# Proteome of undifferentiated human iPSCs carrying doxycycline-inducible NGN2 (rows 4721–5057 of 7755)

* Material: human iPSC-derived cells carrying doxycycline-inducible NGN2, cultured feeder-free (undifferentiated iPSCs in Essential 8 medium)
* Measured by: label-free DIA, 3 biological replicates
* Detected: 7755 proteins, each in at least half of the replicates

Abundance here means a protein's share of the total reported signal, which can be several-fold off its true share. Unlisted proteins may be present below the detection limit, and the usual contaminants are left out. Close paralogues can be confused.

| symbol | protein id | protein name | share (ppm) | found in |
| --- | --- | --- | --- | --- |
| TAF1B | Q53T94 | TATA box-binding protein-associated factor RNA polymerase I subunit B | 12 | 3/3 |
| SLC38A7 | Q9NVC3 | Sodium-coupled neutral amino acid transporter 7 | 12 | 2/3 |
| NOTCH3 | Q9UM47 | Neurogenic locus notch homolog protein 3 | 12 | 3/3 |
| CKAP2 | Q8WWK9 | Cytoskeleton-associated protein 2 | 12 | 3/3 |
| EPHX2 | P34913 | Bifunctional epoxide hydrolase 2 | 12 | 3/3 |
| BABAM1 | Q9NWV8 | BRISC and BRCA1-A complex member 1 | 12 | 3/3 |
| TRMT61A | Q96FX7 | tRNA (adenine(58)-N(1))-methyltransferase catalytic subunit TRMT61A | 12 | 3/3 |
| ZNF668 | Q96K58 | Zinc finger protein 668 | 12 | 3/3 |
| FNDC3A | Q9Y2H6 | Fibronectin type-III domain-containing protein 3A | 12 | 3/3 |
| ALG9 | Q9H6U8 | Alpha-1,2-mannosyltransferase ALG9 | 12 | 3/3 |
| PARP2 | Q9UGN5 | Poly [ADP-ribose] polymerase 2 | 12 | 3/3 |
| SBNO1 | A3KN83 | Protein strawberry notch homolog 1 | 12 | 3/3 |
| PHKG2 | P15735 | Phosphorylase b kinase gamma catalytic chain, liver/testis isoform | 12 | 3/3 |
| LGALS3BP | Q08380 | Galectin-3-binding protein | 12 | 3/3 |
| SDF2 | Q99470 | Stromal cell-derived factor 2 | 12 | 3/3 |
| GALC | P54803 | Galactocerebrosidase | 12 | 3/3 |
| CHTF18 | Q8WVB6 | Chromosome transmission fidelity protein 18 homolog | 12 | 3/3 |
| TMEM237 | Q96Q45 | Transmembrane protein 237 | 12 | 3/3 |
| POMP | Q9Y244 | Proteasome maturation protein | 12 | 3/3 |
| DMAC2 | Q9NW81 | Distal membrane-arm assembly complex protein 2 | 12 | 3/3 |
| ABCB10 | Q9NRK6 | ATP-binding cassette sub-family B member 10, mitochondrial | 12 | 3/3 |
| UBE2V2 | Q15819 | Ubiquitin-conjugating enzyme E2 variant 2 | 12 | 3/3 |
| PSRC1 | Q6PGN9 | Proline/serine-rich coiled-coil protein 1 | 12 | 3/3 |
| CCNYL1 | Q8N7R7 | Cyclin-Y-like protein 1 | 12 | 3/3 |
| PTGIS | Q16647 | Prostacyclin synthase | 12 | 3/3 |
| KTI12 | Q96EK9 | Protein KTI12 homolog | 12 | 3/3 |
| CPNE2 | Q96FN4 | Copine-2 | 12 | 3/3 |
| PHLDB1 | Q86UU1 | Pleckstrin homology-like domain family B member 1 | 12 | 3/3 |
| ERGIC2 | Q96RQ1 | Endoplasmic reticulum-Golgi intermediate compartment protein 2 | 12 | 3/3 |
| HAUS4 | Q9H6D7 | HAUS augmin-like complex subunit 4 | 12 | 3/3 |
| CHMP5 | Q9NZZ3 | Charged multivesicular body protein 5 | 12 | 3/3 |
| TONSL | Q96HA7 | Tonsoku-like protein | 12 | 3/3 |
| DYRK1A | Q13627 | Dual specificity tyrosine-phosphorylation-regulated kinase 1A | 12 | 3/3 |
| COX19 | Q49B96 | Cytochrome c oxidase assembly protein COX19 | 12 | 3/3 |
| PRKCD | Q05655 | Protein kinase C delta type | 12 | 3/3 |
| TMEM131 | Q92545 | Transmembrane protein 131 | 12 | 3/3 |
| URM1 | Q9BTM9 | Ubiquitin-related modifier 1 | 12 | 3/3 |
| CPPED1 | Q9BRF8 | Serine/threonine-protein phosphatase CPPED1 | 12 | 3/3 |
| BUB1B | O60566 | Mitotic checkpoint serine/threonine-protein kinase BUB1 beta | 12 | 3/3 |
| CTH | P32929 | Cystathionine gamma-lyase | 12 | 3/3 |
| PRCC | Q92733 | Proline-rich protein PRCC | 12 | 3/3 |
| WRN | Q14191 | Bifunctional 3'-5' exonuclease/ATP-dependent helicase WRN | 12 | 3/3 |
| METTL14 | Q9HCE5 | N(6)-adenosine-methyltransferase non-catalytic subunit METTL14 | 12 | 3/3 |
| PXMP2 | Q9NR77 | Peroxisomal membrane protein 2 | 12 | 3/3 |
| VKORC1 | Q9BQB6 | Vitamin K epoxide reductase complex subunit 1 | 12 | 3/3 |
| B4GALT7 | Q9UBV7 | Beta-1,4-galactosyltransferase 7 | 12 | 3/3 |
| SLC26A6 | Q9BXS9 | Solute carrier family 26 member 6 | 12 | 3/3 |
| BAIAP2 | Q9UQB8 | BAR/IMD domain-containing adapter protein 2 | 12 | 3/3 |
| FECH | P22830 | Ferrochelatase, mitochondrial | 12 | 3/3 |
| ID1 | P41134 | DNA-binding protein inhibitor ID-1 | 12 | 3/3 |
| NEMP1 | O14524 | Nuclear envelope integral membrane protein 1 | 12 | 3/3 |
| PNPO | Q9NVS9 | Pyridoxine-5'-phosphate oxidase | 12 | 3/3 |
| SHANK2 | Q9UPX8 | SH3 and multiple ankyrin repeat domains protein 2 | 12 | 3/3 |
| RAB33A | Q14088 | Ras-related protein Rab-33A | 12 | 3/3 |
| MPDZ | O75970 | Multiple PDZ domain protein | 12 | 3/3 |
| PHKA2 | P46019 | Phosphorylase b kinase regulatory subunit alpha, liver isoform | 12 | 3/3 |
| SCAP | Q12770 | Sterol regulatory element-binding protein cleavage-activating protein | 12 | 3/3 |
| AMPH | P49418 | Amphiphysin | 12 | 3/3 |
| FAT3 | Q8TDW7 | Protocadherin Fat 3 | 12 | 3/3 |
| CDYL | Q9Y232 | Chromodomain Y-like protein | 12 | 3/3 |
| EFHD1 | Q9BUP0 | EF-hand domain-containing protein D1 | 12 | 3/3 |
| PPP2R5A | Q15172 | Serine/threonine-protein phosphatase 2A 56 kDa regulatory subunit alpha isoform | 12 | 3/3 |
| MAP3K20 | Q9NYL2 | Mitogen-activated protein kinase kinase kinase 20 | 12 | 3/3 |
| DUS2 | Q9NX74 | tRNA-dihydrouridine(20) synthase [NAD(P)+]-like | 12 | 3/3 |
| KIF1B | O60333 | Kinesin-like protein KIF1B | 12 | 3/3 |
| KGD4 | P82909 | Alpha-ketoglutarate dehydrogenase component 4 | 12 | 3/3 |
| TMED8 | Q6PL24 | Protein TMED8 | 12 | 3/3 |
| GSDMD | P57764 | Gasdermin-D | 12 | 3/3 |
| RPS6KA2 | Q15349 | Ribosomal protein S6 kinase alpha-2 | 12 | 3/3 |
| LLGL2 | Q6P1M3 | LLGL scribble cell polarity complex component 2 | 12 | 3/3 |
| DCAF11 | Q8TEB1 | DDB1- and CUL4-associated factor 11 | 12 | 3/3 |
| MAP1A | P78559 | Microtubule-associated protein 1A | 12 | 3/3 |
| EAF1 | Q96JC9 | ELL-associated factor 1 | 12 | 3/3 |
| EPHA5 | P54756 | Ephrin type-A receptor 5 | 12 | 3/3 |
| PARVA | Q9NVD7 | Alpha-parvin | 12 | 3/3 |
| ESRRB | O95718 | Steroid hormone receptor ERR2 | 12 | 3/3 |
| XPC | Q01831 | DNA repair protein complementing XP-C cells | 12 | 3/3 |
| DOCK6 | Q96HP0 | Dedicator of cytokinesis protein 6 | 12 | 3/3 |
| RINT1 | Q6NUQ1 | RAD50-interacting protein 1 | 12 | 3/3 |
| STAT5B | P51692 | Signal transducer and activator of transcription 5B | 12 | 3/3 |
| RHBDD3 | Q9Y3P4 | Rhomboid domain-containing protein 3 | 12 | 3/3 |
| RING1 | Q06587 | E3 ubiquitin-protein ligase RING1 | 12 | 3/3 |
| PACC1 | Q9H813 | Proton-activated chloride channel | 12 | 3/3 |
| RREB1 | Q92766 | Ras-responsive element-binding protein 1 | 12 | 3/3 |
| PPM1H | Q9ULR3 | Protein phosphatase 1H | 12 | 3/3 |
| SPPL2A | Q8TCT8 | Signal peptide peptidase-like 2A | 12 | 3/3 |
| SMAD1 | Q15797 | Mothers against decapentaplegic homolog 1 | 12 | 3/3 |
| DCP1A | Q9NPI6 | mRNA-decapping enzyme 1A | 12 | 3/3 |
| STIM1 | Q13586 | Stromal interaction molecule 1 | 12 | 3/3 |
| KDM5B | Q9UGL1 | Lysine-specific demethylase 5B | 12 | 3/3 |
| VAV2 | P52735 | Guanine nucleotide exchange factor VAV2 | 12 | 3/3 |
| GTSE1 | Q9NYZ3 | G2 and S phase-expressed protein 1 | 12 | 3/3 |
| ZNF687 | Q8N1G0 | Zinc finger protein 687 | 12 | 3/3 |
| GPC2 | Q8N158 | Glypican-2 | 12 | 3/3 |
| RIOK2 | Q9BVS4 | Serine/threonine-protein kinase RIO2 | 12 | 3/3 |
| RAP1GAP2 | Q684P5 | Rap1 GTPase-activating protein 2 | 12 | 3/3 |
| PPP1R2 | P41236 | Protein phosphatase inhibitor 2 | 12 | 3/3 |
| PPP1R9A | Q9ULJ8 | Neurabin-1 | 12 | 3/3 |
| TSPAN4 | O14817 | Tetraspanin-4 | 12 | 3/3 |
| PGS1 | Q32NB8 | CDP-diacylglycerol--glycerol-3-phosphate 3-phosphatidyltransferase, mitochondrial | 12 | 3/3 |
| KPNA1 | P52294 | Importin subunit alpha-5 | 12 | 3/3 |
| SMG7 | Q92540 | Nonsense-mediated mRNA decay factor SMG7 | 12 | 3/3 |
| ITGA7 | Q13683 | Integrin alpha-7 | 12 | 3/3 |
| SORBS3 | O60504 | Vinexin | 12 | 3/3 |
| WWP2 | O00308 | NEDD4-like E3 ubiquitin-protein ligase WWP2 | 12 | 3/3 |
| SERPINE2 | P07093 | Glia-derived nexin | 12 | 3/3 |
| ERCC3 | P19447 | General transcription and DNA repair factor IIH helicase/translocase subunit XPB | 12 | 3/3 |
| MRPL30 | Q8TCC3 | Large ribosomal subunit protein uL30m | 12 | 3/3 |
| IQGAP3 | Q86VI3 | Ras GTPase-activating-like protein IQGAP3 | 12 | 3/3 |
| GGA3 | Q9NZ52 | ADP-ribosylation factor-binding protein GGA3 | 12 | 3/3 |
| COX18 | Q8N8Q8 | Cytochrome c oxidase assembly protein COX18, mitochondrial | 12 | 3/3 |
| CCDC14 | Q49A88 | Coiled-coil domain-containing protein 14 | 12 | 3/3 |
| SHANK3 | Q9BYB0 | SH3 and multiple ankyrin repeat domains protein 3 | 12 | 3/3 |
| USP34 | Q70CQ2 | Ubiquitin carboxyl-terminal hydrolase 34 | 12 | 3/3 |
| PCYOX1L | Q8NBM8 | Prenylcysteine oxidase 1-like | 12 | 3/3 |
| SCCPDH | Q8NBX0 | Saccharopine dehydrogenase-like oxidoreductase | 12 | 3/3 |
| CUTC | Q9NTM9 | Copper homeostasis protein cutC homolog | 12 | 3/3 |
| GOLPH3L | Q9H4A5 | Golgi phosphoprotein 3-like | 12 | 3/3 |
| CDK4 | P11802 | Cyclin-dependent kinase 4 | 12 | 3/3 |
| HEATR5B | Q9P2D3 | HEAT repeat-containing protein 5B | 12 | 3/3 |
| PDE4DIP | Q5VU43 | Myomegalin | 12 | 3/3 |
| NOL12 | Q9UGY1 | Nucleolar protein 12 | 12 | 3/3 |
| APTX | Q7Z2E3 | Aprataxin | 12 | 3/3 |
| TIPIN | Q9BVW5 | TIMELESS-interacting protein | 12 | 3/3 |
| MTM1 | Q13496 | Myotubularin | 12 | 3/3 |
| WDR7 | Q9Y4E6 | WD repeat-containing protein 7 | 12 | 3/3 |
| CLCN6 | P51797 | H(+)/Cl(-) exchange transporter 6 | 12 | 3/3 |
| CLK2 | P49760 | Dual specificity protein kinase CLK2 | 12 | 3/3 |
| HRAS | P01112 | GTPase HRas | 12 | 3/3 |
| NDFIP1 | Q9BT67 | NEDD4 family-interacting protein 1 | 12 | 3/3 |
| FRAS1 | Q86XX4 | Extracellular matrix organizing protein FRAS1 | 12 | 3/3 |
| EPHB3 | P54753 | Ephrin type-B receptor 3 | 12 | 3/3 |
| SZRD1 | Q7Z422 | SUZ RNA-binding domain-containing | 11 | 3/3 |
| TSPYL4 | Q9UJ04 | Testis-specific Y-encoded-like protein 4 | 11 | 3/3 |
| SH3D19 | Q5HYK7 | SH3 domain-containing protein 19 | 11 | 3/3 |
| SCAMP5 | Q8TAC9 | Secretory carrier-associated membrane protein 5 | 11 | 3/3 |
| PRMT7 | Q9NVM4 | Protein arginine N-methyltransferase 7 | 11 | 3/3 |
| PEX13 | Q92968 | Peroxisomal membrane protein PEX13 | 11 | 3/3 |
| CLK3 | P49761 | Dual specificity protein kinase CLK3 | 11 | 3/3 |
| SMAP | O00193 | Small acidic protein | 11 | 3/3 |
| COA4 | Q9NYJ1 | Cytochrome c oxidase assembly factor 4 homolog, mitochondrial | 11 | 3/3 |
| UAP1 | Q16222 | UDP-N-acetylhexosamine pyrophosphorylase | 11 | 3/3 |
| C1orf198 | Q9H425 | Uncharacterized protein C1orf198 | 11 | 3/3 |
| UBR1 | Q8IWV7 | E3 ubiquitin-protein ligase UBR1 | 11 | 3/3 |
| ZC4H2 | Q9NQZ6 | Zinc finger C4H2 domain-containing protein | 11 | 3/3 |
| GPATCH8 | Q9UKJ3 | G patch domain-containing protein 8 | 11 | 3/3 |
| ARRB2 | P32121 | Beta-arrestin-2 | 11 | 3/3 |
| FN3KRP | Q9HA64 | Ketosamine-3-kinase | 11 | 3/3 |
| CUEDC2 | Q9H467 | CUE domain-containing protein 2 | 11 | 3/3 |
| ZFYVE21 | Q9BQ24 | Zinc finger FYVE domain-containing protein 21 | 11 | 3/3 |
| CLU | P10909 | Clusterin | 11 | 3/3 |
| NIPSNAP3A | Q9UFN0 | Protein NipSnap homolog 3A | 11 | 3/3 |
| BCL10 | O95999 | B-cell lymphoma/leukemia 10 | 11 | 3/3 |
| BLTP3B | A0JNW5 | Bridge-like lipid transfer protein family member 3B | 11 | 3/3 |
| YIPF3 | Q9GZM5 | Protein YIPF3 | 11 | 3/3 |
| CCDC97 | Q96F63 | Coiled-coil domain-containing protein 97 | 11 | 3/3 |
| Q6ZSR9 | Q6ZSR9 | Uncharacterized protein FLJ45252 | 11 | 3/3 |
| APAF1 | O14727 | Apoptotic protease-activating factor 1 | 11 | 3/3 |
| NADK2 | Q4G0N4 | NAD kinase 2, mitochondrial | 11 | 3/3 |
| LRRC41 | Q15345 | Leucine-rich repeat-containing protein 41 | 11 | 3/3 |
| SESTD1 | Q86VW0 | SEC14 domain and spectrin repeat-containing protein 1 | 11 | 3/3 |
| CNMD | O75829 | Leukocyte cell-derived chemotaxin 1 | 11 | 3/3 |
| ARHGAP5 | Q13017 | Rho GTPase-activating protein 5 | 11 | 3/3 |
| MARCKS | P29966 | Myristoylated alanine-rich C-kinase substrate | 11 | 3/3 |
| WDFY3 | Q8IZQ1 | WD repeat and FYVE domain-containing protein 3 | 11 | 3/3 |
| MT-ND5 | P03915 | NADH-ubiquinone oxidoreductase chain 5 | 11 | 3/3 |
| ALKBH1 | Q13686 | Nucleic acid dioxygenase ALKBH1 | 11 | 3/3 |
| KLHDC4 | Q8TBB5 | Kelch domain-containing protein 4 | 11 | 3/3 |
| ATG5 | Q9H1Y0 | Autophagy protein 5 | 11 | 3/3 |
| ZBTB8OS | Q8IWT0 | Protein archease | 11 | 3/3 |
| PDZD4 | Q76G19 | PDZ domain-containing protein 4 | 11 | 3/3 |
| PUS3 | Q9BZE2 | tRNA pseudouridine(38/39) synthase | 11 | 3/3 |
| CDK19 | Q9BWU1 | Cyclin-dependent kinase 19 | 11 | 3/3 |
| CNOT6 | Q9ULM6 | CCR4-NOT transcription complex subunit 6 | 11 | 3/3 |
| DYRK1B | Q9Y463 | Dual specificity tyrosine-phosphorylation-regulated kinase 1B | 11 | 3/3 |
| RMND5A | Q9H871 | E3 ubiquitin-protein transferase RMND5A | 11 | 3/3 |
| PTDSS1 | P48651 | Phosphatidylserine synthase 1 | 11 | 3/3 |
| TGS1 | Q96RS0 | Trimethylguanosine synthase | 11 | 3/3 |
| CTNNAL1 | Q9UBT7 | Alpha-catulin | 11 | 3/3 |
| KIF27 | Q86VH2 | Kinesin-like protein KIF27 | 11 | 2/3 |
| WARS2 | Q9UGM6 | Tryptophan--tRNA ligase, mitochondrial | 11 | 3/3 |
| ETV6 | P41212 | Transcription factor ETV6 | 11 | 3/3 |
| FBXL12 | Q9NXK8 | F-box/LRR-repeat protein 12 | 11 | 3/3 |
| CEP131 | Q9UPN4 | Centrosomal protein of 131 kDa | 11 | 3/3 |
| M6PR | P20645 | Cation-dependent mannose-6-phosphate receptor | 11 | 3/3 |
| LRCH4 | O75427 | Leucine-rich repeat and calponin homology domain-containing protein 4 | 11 | 3/3 |
| ZBTB2 | Q8N680 | Zinc finger and BTB domain-containing protein 2 | 11 | 3/3 |
| SIRT6 | Q8N6T7 | NAD-dependent protein deacylase sirtuin-6 | 11 | 3/3 |
| EML3 | Q32P44 | Echinoderm microtubule-associated protein-like 3 | 11 | 3/3 |
| UCKL1 | Q9NWZ5 | Uridine-cytidine kinase-like 1 | 11 | 3/3 |
| NDUFAB1 | O14561 | Acyl carrier protein, mitochondrial | 11 | 3/3 |
| TWSG1 | Q9GZX9 | Twisted gastrulation protein homolog 1 | 11 | 3/3 |
| PLXND1 | Q9Y4D7 | Plexin-D1 | 11 | 3/3 |
| FAM91A1 | Q658Y4 | Protein FAM91A1 | 11 | 3/3 |
| SMG5 | Q9UPR3 | Nonsense-mediated mRNA decay factor SMG5 | 11 | 3/3 |
| PRPF39 | Q86UA1 | Pre-mRNA-processing factor 39 | 11 | 3/3 |
| GET4 | Q7L5D6 | Golgi to ER traffic protein 4 homolog | 11 | 3/3 |
| KMT2A | Q03164 | Histone-lysine N-methyltransferase 2A | 11 | 3/3 |
| CDCA2 | Q69YH5 | Cell division cycle-associated protein 2 | 11 | 3/3 |
| C19orf47 | Q8N9M1 | Uncharacterized protein C19orf47 | 11 | 3/3 |
| SLC25A17 | O43808 | Peroxisomal membrane protein PMP34 | 11 | 3/3 |
| CDC7 | O00311 | Cell division cycle 7-related protein kinase | 11 | 3/3 |
| MINDY3 | Q9H8M7 | Ubiquitin carboxyl-terminal hydrolase MINDY-3 | 11 | 3/3 |
| LACTB | P83111 | Serine beta-lactamase-like protein LACTB, mitochondrial | 11 | 3/3 |
| CYBC1 | Q9BQA9 | Cytochrome b-245 chaperone 1 | 11 | 3/3 |
| KDM4B | O94953 | Lysine-specific demethylase 4B | 11 | 3/3 |
| ADISSP | Q9GZN8 | Adipose-secreted signaling protein | 11 | 3/3 |
| MAPK10 | P53779 | Mitogen-activated protein kinase 10 | 11 | 3/3 |
| ARL6IP5 | O75915 | PRA1 family protein 3 | 11 | 3/3 |
| SLC12A6 | Q9UHW9 | Solute carrier family 12 member 6 | 11 | 3/3 |
| AGAP3 | Q96P47 | Arf-GAP with GTPase, ANK repeat and PH domain-containing protein 3 | 11 | 3/3 |
| POLR2J/POLR2J3 | P52435 | DNA-directed RNA polymerase II subunit RPB11-a | 11 | 3/3 |
| DNAJC15 | Q9Y5T4 | DnaJ homolog subfamily C member 15 | 11 | 3/3 |
| KIF14 | Q15058 | Kinesin-like protein KIF14 | 11 | 3/3 |
| TPRKB | Q9Y3C4 | EKC/KEOPS complex subunit TPRKB | 11 | 3/3 |
| CIC | Q96RK0 | Protein capicua homolog | 11 | 3/3 |
| PALS1 | Q8N3R9 | Protein PALS1 | 11 | 3/3 |
| COQ7 | Q99807 | NADPH-dependent 3-demethoxyubiquinone 3-hydroxylase, mitochondrial | 11 | 3/3 |
| NECTIN1 | Q15223 | Nectin-1 | 11 | 3/3 |
| P3H4 | Q92791 | Endoplasmic reticulum protein SC65 | 11 | 3/3 |
| GIGYF1 | O75420 | GRB10-interacting GYF protein 1 | 11 | 3/3 |
| STX7 | O15400 | Syntaxin-7 | 11 | 3/3 |
| TCEA2 | Q15560 | Transcription elongation factor A protein 2 | 11 | 3/3 |
| TRAF6 | Q9Y4K3 | TNF receptor-associated factor 6 | 11 | 3/3 |
| RIOK3 | O14730 | Serine/threonine-protein kinase RIO3 | 11 | 3/3 |
| NHSL3 | Q9P206 | NHS-like protein 3 | 11 | 3/3 |
| RANBP6 | O60518 | Ran-binding protein 6 | 11 | 3/3 |
| FAM83B | Q5T0W9 | Protein FAM83B | 11 | 3/3 |
| SNX33 | Q8WV41 | Sorting nexin-33 | 11 | 3/3 |
| RAD54L2 | Q9Y4B4 | Helicase ARIP4 | 11 | 3/3 |
| RTTN | Q86VV8 | Rotatin | 11 | 3/3 |
| NFRKB | Q6P4R8 | Nuclear factor related to kappa-B-binding protein | 11 | 3/3 |
| PECR | Q9BY49 | Peroxisomal trans-2-enoyl-CoA reductase | 11 | 3/3 |
| DPH2 | Q9BQC3 | 2-(3-amino-3-carboxypropyl)histidine synthase subunit 2 | 11 | 3/3 |
| DHRS11 | Q6UWP2 | Dehydrogenase/reductase SDR family member 11 | 11 | 3/3 |
| CEP135 | Q66GS9 | Centrosomal protein of 135 kDa | 11 | 3/3 |
| TBC1D22A | Q8WUA7 | TBC1 domain family member 22A | 11 | 3/3 |
| MRPS17 | Q9Y2R5 | Small ribosomal subunit protein uS17m | 11 | 3/3 |
| CAST | P20810 | Calpastatin | 11 | 3/3 |
| PCYT1B | Q9Y5K3 | Choline-phosphate cytidylyltransferase B | 11 | 3/3 |
| GMIP | Q9P107 | GEM-interacting protein | 11 | 3/3 |
| RBCK1 | Q9BYM8 | RanBP-type and C3HC4-type zinc finger-containing protein 1 | 11 | 3/3 |
| SELENOW | P63302 | Selenoprotein W | 11 | 3/3 |
| LRCH1 | Q9Y2L9 | Leucine-rich repeat and calponin homology domain-containing protein 1 | 11 | 3/3 |
| LIMD1 | Q9UGP4 | LIM domain-containing protein 1 | 11 | 3/3 |
| BLOC1S2 | Q6QNY1 | Biogenesis of lysosome-related organelles complex 1 subunit 2 | 11 | 3/3 |
| MCRS1 | Q96EZ8 | Microspherule protein 1 | 11 | 3/3 |
| PIN4 | Q9Y237 | Peptidyl-prolyl cis-trans isomerase NIMA-interacting 4 | 11 | 3/3 |
| KDM4A | O75164 | Lysine-specific demethylase 4A | 11 | 3/3 |
| GNA12 | Q03113 | Guanine nucleotide-binding protein subunit alpha-12 | 11 | 3/3 |
| GALM | Q96C23 | Galactose mutarotase | 11 | 3/3 |
| FGFBP3 | Q8TAT2 | Fibroblast growth factor-binding protein 3 | 11 | 3/3 |
| CAMKMT | Q7Z624 | Calmodulin-lysine N-methyltransferase | 11 | 3/3 |
| KCTD5 | Q9NXV2 | BTB/POZ domain-containing protein KCTD5 | 11 | 3/3 |
| SCAI | Q8N9R8 | Protein SCAI | 11 | 3/3 |
| PASK | Q96RG2 | PAS domain-containing serine/threonine-protein kinase | 11 | 3/3 |
| SPG7 | Q9UQ90 | Mitochondrial inner membrane m-AAA protease component paraplegin | 11 | 3/3 |
| CD2BP2 | O95400 | CD2 antigen cytoplasmic tail-binding protein 2 | 11 | 3/3 |
| RALGAPA2 | Q2PPJ7 | Ral GTPase-activating protein subunit alpha-2 | 11 | 3/3 |
| PJA1 | Q8NG27 | E3 ubiquitin-protein ligase Praja-1 | 11 | 3/3 |
| RAPH1 | Q70E73 | Ras-associated and pleckstrin homology domains-containing protein 1 | 11 | 3/3 |
| PLTP | P55058 | Phospholipid transfer protein | 11 | 3/3 |
| CDS1 | Q92903 | Phosphatidate cytidylyltransferase 1 | 11 | 3/3 |
| VPS8 | Q8N3P4 | Vacuolar protein sorting-associated protein 8 homolog | 11 | 3/3 |
| MBLAC2 | Q68D91 | Acyl-coenzyme A thioesterase MBLAC2 | 11 | 3/3 |
| FGD5 | Q6ZNL6 | FYVE, RhoGEF and PH domain-containing protein 5 | 11 | 3/3 |
| TOM1L1 | O75674 | TOM1-like protein 1 | 11 | 3/3 |
| CENPVL1/CENPVL3/CENPVL2 | A0A0U1RR11 | Centromere protein V-like protein 1 | 11 | 3/3 |
| GOSR2 | O14653 | Golgi SNAP receptor complex member 2 | 11 | 3/3 |
| SLU7 | O95391 | Pre-mRNA-splicing factor SLU7 | 11 | 3/3 |
| MECP2 | P51608 | Methyl-CpG-binding protein 2 | 11 | 3/3 |
| DGUOK | Q16854 | Deoxyguanosine kinase, mitochondrial | 11 | 3/3 |
| CADM1 | Q9BY67 | Cell adhesion molecule 1 | 11 | 3/3 |
| SEZ6L2 | Q6UXD5 | Seizure 6-like protein 2 | 11 | 3/3 |
| SCO2 | O43819 | Protein SCO2 homolog, mitochondrial | 11 | 3/3 |
| WWC2 | Q6AWC2 | Protein WWC2 | 11 | 3/3 |
| PVR | P15151 | Poliovirus receptor | 11 | 3/3 |
| WNK3 | Q9BYP7 | Serine/threonine-protein kinase WNK3 | 11 | 3/3 |
| SMC6 | Q96SB8 | Structural maintenance of chromosomes protein 6 | 11 | 3/3 |
| HSPA4L | O95757 | Heat shock 70 kDa protein 4L | 11 | 3/3 |
| ZBTB3 | Q9H5J0 | Zinc finger and BTB domain-containing protein 3 | 11 | 3/3 |
| TSR3 | Q9UJK0 | 18S rRNA aminocarboxypropyltransferase | 11 | 3/3 |
| TRNAU1AP | Q9NX07 | tRNA selenocysteine 1-associated protein 1 | 11 | 3/3 |
| VWA5A | O00534 | von Willebrand factor A domain-containing protein 5A | 11 | 3/3 |
| KAT5 | Q92993 | Histone acetyltransferase KAT5 | 11 | 3/3 |
| GDF3 | Q9NR23 | Growth/differentiation factor 3 | 11 | 3/3 |
| RABGEF1 | Q9UJ41 | Rab5 GDP/GTP exchange factor | 11 | 3/3 |
| CENPS | Q8N2Z9 | Centromere protein S | 11 | 3/3 |
| FOXP4 | Q8IVH2 | Forkhead box protein P4 | 11 | 3/3 |
| PUS7L | Q9H0K6 | Pseudouridylate synthase PUS7L | 11 | 3/3 |
| MIER1 | Q8N108 | Mesoderm induction early response protein 1 | 11 | 3/3 |
| WDR59 | Q6PJI9 | GATOR2 complex protein WDR59 | 11 | 3/3 |
| ATP6V0A2 | Q9Y487 | V-type proton ATPase 116 kDa subunit a 2 | 11 | 3/3 |
| CCDC85C | A6NKD9 | Coiled-coil domain-containing protein 85C | 11 | 3/3 |
| CRBN | Q96SW2 | Protein cereblon | 11 | 3/3 |
| ZNF217 | O75362 | Zinc finger protein 217 | 11 | 3/3 |
| KLHL13 | Q9P2N7 | Kelch-like protein 13 | 11 | 3/3 |
| NEO1 | Q92859 | Neogenin | 10 | 3/3 |
| XPR1 | Q9UBH6 | Solute carrier family 53 member 1 | 10 | 3/3 |
| OTULIN | Q96BN8 | Ubiquitin thioesterase otulin | 10 | 3/3 |
| SELENOF | O60613 | Selenoprotein F | 10 | 3/3 |
| TRMT11 | Q7Z4G4 | tRNA (guanine(10)-N(2))-methyltransferase TRMT11 | 10 | 3/3 |
| FARS2 | O95363 | Phenylalanine--tRNA ligase, mitochondrial | 10 | 3/3 |
| ORMDL3 | Q8N138 | ORM1-like protein 3 | 10 | 3/3 |
| TAF12 | Q16514 | Transcription initiation factor TFIID subunit 12 | 10 | 3/3 |
| TRAPPC9 | Q96Q05 | Trafficking protein particle complex subunit 9 | 10 | 3/3 |
| UBQLN4 | Q9NRR5 | Ubiquilin-4 | 10 | 3/3 |
| RETREG3 | Q86VR2 | Reticulophagy regulator 3 | 10 | 3/3 |
| TSPAN3 | O60637 | Tetraspanin-3 | 10 | 2/3 |
| TLK1 | Q9UKI8 | Serine/threonine-protein kinase tousled-like 1 | 10 | 3/3 |
| CTSA | P10619 | Lysosomal protective protein | 10 | 3/3 |
| EEPD1 | Q7L9B9 | Endonuclease/exonuclease/phosphatase family domain-containing protein 1 | 10 | 3/3 |
| PKP2 | Q99959 | Plakophilin-2 | 10 | 3/3 |
| TAX1BP1 | Q86VP1 | Tax1-binding protein 1 | 10 | 3/3 |
| DCP1B | Q8IZD4 | mRNA-decapping enzyme 1B | 10 | 3/3 |
| SLC9A1 | P19634 | Sodium/hydrogen exchanger 1 | 10 | 3/3 |
| MLST8 | Q9BVC4 | Target of rapamycin complex subunit LST8 | 10 | 3/3 |
| ELL | P55199 | RNA polymerase II elongation factor ELL | 10 | 3/3 |
| FUCA2 | Q9BTY2 | Plasma alpha-L-fucosidase | 10 | 3/3 |
| SLC39A1 | Q9NY26 | Zinc transporter ZIP1 | 10 | 3/3 |
| RPP25L | Q8N5L8 | Ribonuclease P protein subunit p25-like protein | 10 | 3/3 |
| CHD6 | Q8TD26 | Chromodomain-helicase-DNA-binding protein 6 | 10 | 3/3 |
| INO80C | Q6PI98 | INO80 complex subunit C | 10 | 3/3 |
| FMNL2 | Q96PY5 | Formin-like protein 2 | 10 | 3/3 |
| SPTY2D1 | Q68D10 | Protein SPT2 homolog | 10 | 3/3 |
| STK11IP | Q8N1F8 | Serine/threonine-protein kinase 11-interacting protein | 10 | 3/3 |
| POLR3K | Q9Y2Y1 | DNA-directed RNA polymerase III subunit RPC10 | 10 | 3/3 |
| SNX15 | Q9NRS6 | Sorting nexin-15 | 10 | 3/3 |
| BSDC1 | Q9NW68 | BSD domain-containing protein 1 | 10 | 3/3 |
| MAGED4 | Q96JG8 | Melanoma-associated antigen D4 | 10 | 3/3 |
| UBE3D | Q7Z6J8 | E3 ubiquitin-protein ligase E3D | 10 | 3/3 |
| DAXX | Q9UER7 | Death domain-associated protein 6 | 10 | 3/3 |
| AP1S3 | Q96PC3 | AP-1 complex subunit sigma-3 | 10 | 3/3 |
| KIF3B | O15066 | Kinesin-like protein KIF3B | 10 | 3/3 |
| GFER | P55789 | FAD-linked sulfhydryl oxidase ALR | 10 | 3/3 |
| CLIP2 | Q9UDT6 | CAP-Gly domain-containing linker protein 2 | 10 | 3/3 |
| RXRA | P19793 | Retinoic acid receptor RXR-alpha | 10 | 3/3 |